**Tc00.1047053510491.20 (Dynein light chain, putative), Trypanosoma cruzi**

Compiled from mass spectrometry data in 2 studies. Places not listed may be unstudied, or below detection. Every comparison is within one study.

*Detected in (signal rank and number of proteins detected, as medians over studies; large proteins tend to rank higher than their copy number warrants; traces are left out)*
cultured cells (Trypanosoma cruzi with Rattus norvegicus); rank 2100 of 3100 (1 study)
cultured cells; rank 2200 of 3200 (1 study)
amastigotes; rank 2600 of 4700 (1 study)
epimastigotes; rank 4600 of 7500 (1 study)

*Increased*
Trypanosoma cruzi Sylvio X10 metacyclic trypomastigotes purified from culture vs Trypanosoma cruzi Sylvio X10 epimastigotes from axenic culture | metacyclic trypomastigotes vs epimastigotes | 1.9x (n=4)
Trypanosoma cruzi Sylvio X10 amastigotes purified from infected H9-C2 cardiomyocyte cultures vs Trypanosoma cruzi Sylvio X10 epimastigotes from axenic culture | amastigotes vs epimastigotes | 1.8x (n=4)
Trypanosoma cruzi Sylvio X10 cell culture-derived trypomastigotes from infected H9-C2 cardiomyocyte cultures vs Trypanosoma cruzi Sylvio X10 epimastigotes from axenic culture | cell-derived trypomastigotes vs epimastigotes | 1.6x (n=4)